**stt3b (Dolichyl-diphosphooligosaccharide--protein glycosyltransferase subunit STT3B), Danio rerio [E7EZE2]**

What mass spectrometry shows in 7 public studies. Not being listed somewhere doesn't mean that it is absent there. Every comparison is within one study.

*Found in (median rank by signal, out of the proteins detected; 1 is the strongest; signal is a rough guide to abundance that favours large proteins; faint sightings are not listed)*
- PAC2 cells: no. 930 of 6400 (1 study)
- embryo: no. 920 of 3800 (1 study)
- liver: no. 1500 of 5200 (1 study)
- larva: no. 1900 of 6000 (1 study)
- gastrointestinal tract: no. 1100 of 1700 (1 study)
- atrium: no. 2800 of 5300 (1 study)
- sperm: no. 2600 of 4700 (1 study)
- ventricle: no. 3100 of 5000 (1 study)